# Adprm (Manganese-dependent ADP-ribose/CDP-alcohol diphosphatase), Rattus norvegicus

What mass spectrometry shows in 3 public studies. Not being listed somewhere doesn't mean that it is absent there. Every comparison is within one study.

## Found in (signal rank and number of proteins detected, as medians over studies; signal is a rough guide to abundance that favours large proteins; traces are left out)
spinal cord; no. 4500 of 7100 (1 study)

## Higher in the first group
angiotumoroids of primary rat breast tumor cells co-cultured with adipose-derived microvascular fragments in low-attachment culture vs spheroids of primary rat breast tumor cells grown in low-attachment culture; angiotumoroid (tumor cells plus microvascular fragments) vs tumor cell spheroid: 3.1× (n=4)
liver of rats; ZSF1 obese HFpEF vs WKY control: 1.8× (n=5)